Title: PSAH2 (Photosystem I reaction center subunit VI-2, chloroplastic) in Arabidopsis thaliana

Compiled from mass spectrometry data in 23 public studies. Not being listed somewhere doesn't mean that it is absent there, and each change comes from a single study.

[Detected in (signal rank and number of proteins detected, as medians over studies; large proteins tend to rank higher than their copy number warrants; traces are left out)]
leaf	rank 140 of 2400 (6 studies, 29 to 1300)
rosette	rank 270 of 3800 (3 studies, 230 to 500)
seedling	rank 480 of 3800 (9 studies, middle half 110 to 840)
seedling (Arabidopsis thaliana with Actinacidiphila bryophytorum)	rank 560 of 2400 (1 study)
whole plant	rank 1100 of 7700 (2 studies, 98 to 2000)
seedling (Arabidopsis thaliana with Actinacidiphila cocklensis)	rank 650 of 2400 (1 study)
leaf epidermis	rank 1000 of 3700 (1 study)
leaf epidermis (Arabidopsis thaliana with Fusarium graminearum)	rank 1300 of 3600 (1 study)

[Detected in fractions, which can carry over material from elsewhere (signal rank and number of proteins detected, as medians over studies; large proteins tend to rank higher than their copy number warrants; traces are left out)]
shoot, thylakoids	rank 68 of 2600 (1 study)
leaf, thylakoid membranes	rank 65 of 1100 (1 study)

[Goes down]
iron deficiency vs control, in rosette leaves of hydroponically grown Arabidopsis thaliana Col-0 plants: 3.1× (n=4)
simultaneous copper and iron deficiency vs control, in rosette leaves of hydroponically grown Arabidopsis thaliana Col-0 plants: 4.1× (n=4)
150 mM NaCl for 2 days vs untreated, in Col-0, in seedlings of Arabidopsis thaliana Col-0: 2.2× (n=3)
chs5 mutant vs Col-0 wild type, both mock-inoculated, in axenic Arabidopsis thaliana seedlings grown in vitro for 24 days: 2.1× (n=3)
carbon starvation vs control with carbon, in Arabidopsis thaliana Col-0 plants: 1.9× (n=4)
carbon starvation vs control with carbon, in atg5 knockout, in Arabidopsis thaliana plants: 3.4× (n=4)
carbon starvation vs control with carbon, in atg7 knockout, in Arabidopsis thaliana plants: 3.7× (n=4)
carbon starvation vs control with carbon, in atg8 nine-gene mutant, in Arabidopsis thaliana plants: 5.7× (n=4)